**Mus musculus Protein sidekick-2 (Sdk2)**

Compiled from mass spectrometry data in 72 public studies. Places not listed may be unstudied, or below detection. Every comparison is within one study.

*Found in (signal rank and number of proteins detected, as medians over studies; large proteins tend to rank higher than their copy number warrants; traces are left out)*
  MIN6 cells | #320 of 8300 (1 study)
  thalamus | #1100 of 8800 (1 study)
  primary neurons | #1800 of 9200 (1 study)
  lens fiber cells | #1100 of 2300 (1 study)
  blood plasma | #1200 of 2400 (1 study)
  nucleus pulposus | #1700 of 4300 (1 study)
  lens | #1400 of 3100 (2 studies)
  striatum | #2500 of 7200 (4 studies, 1500 to 3400)
  hippocampal neurons | #2800 of 8000 (1 study)
  prefrontal cortex | #2500 of 5600 (4 studies, 2000 to 2900)
  saliva | #1700 of 2700 (1 study)
  brain | #2600 of 5900 (20 studies, middle half 2000 to 3500)
  pancreatic islets | #3500 of 8400 (3 studies, 1700 to 3600)
  cortex | #3100 of 6700 (1 study)
  hippocampus | #3100 of 6500 (11 studies, middle half 2800 to 3500)
  retina | #3400 of 7500 (2 studies, 2800 to 4000)
  blood myeloid cells | #3100 of 6000 (1 study)
  cerebral cortex | #3300 of 6600 (5 studies, 1400 to 4300)
  cultured hippocampal neurons | #2700 of 4400 (1 study)
  femur | #3500 of 6200 (1 study)
  kidney | #5000 of 11000 (1 study)
  nucleus accumbens | #3700 of 5400 (1 study)
  forearm bone | #4100 of 6400 (1 study)
  liver | #5200 of 9600 (2 studies, 4900 to 5400)
  pelvis | #4200 of 6100 (1 study)
  hypothalamus | #4600 of 7100 (3 studies, 3000 to 5000)
  thoracic aorta | #5100 of 7900 (1 study)
  embryonic fibroblasts | #5300 of 7700 (1 study)

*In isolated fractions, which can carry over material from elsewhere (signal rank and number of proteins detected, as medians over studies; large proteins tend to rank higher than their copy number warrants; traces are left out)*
  cerebral cortex, synaptosomes | #840 of 8100 (1 study)
  brain, membranes | #660 of 4300 (2 studies, 560 to 760)
  cerebral cortex, synaptoneurosomes | #980 of 8600 (1 study)
  hippocampus, synaptosomes | #1100 of 8100 (1 study)
  cerebral cortex, cytosol | #1900 of 8200 (1 study)

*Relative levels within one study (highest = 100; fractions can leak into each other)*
  brain 100, kidney 40, liver 40
  brain 100, spleen 98, large intestine 50, stomach 35, down to bone marrow 33
  striatum 100, frontal cortex 92, tectum 81, hippocampus 77, down to cerebellum 20

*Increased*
  isolated glomeruli of mice; podocyte-specific Thsd7a knockout vs wild type, both injected with control IgG: 2.3x (n=8)

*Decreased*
  isolated glomeruli of mice; anti-THSD7A IgG vs control IgG, in wild-type mice: 2.1x (n=7)
  mouse MIN6 pancreatic beta-cells; Tmed6 knockdown vs control: 1.6x (n=4)
  pancreatic islets of female mice; beta-cell Vps41 knockout vs floxed control: 2x (n=3)

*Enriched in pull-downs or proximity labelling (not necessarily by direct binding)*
  primary hippocampal neurons from wild-type neonatal mice cultured to DIV12, biotinylated by antibody-guided proximity labeling; anti-IgLON5 antibody-induced IgLON5 cluster proximity labeling vs control IgG labeling: 2.5x (n=4)

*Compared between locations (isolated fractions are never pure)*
  Mus musculus; cerebellum vs frontal cortex: 4.6x lower (n=8)
  Mus musculus; cranial vs spinal motor neurons, both untreated at 0 h: 2x higher (n=2)
  Mus musculus; kidney vs brain: 2.5x lower (n=2)
  Mus musculus; liver vs brain: 2.5x lower (n=2)

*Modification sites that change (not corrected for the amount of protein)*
  S2030 phosphorylation (Q6V4S5): cortex of 4-6 week-old mice; TrkC D240A;D242A knock-in vs wild type: 1.7x lower (n=4)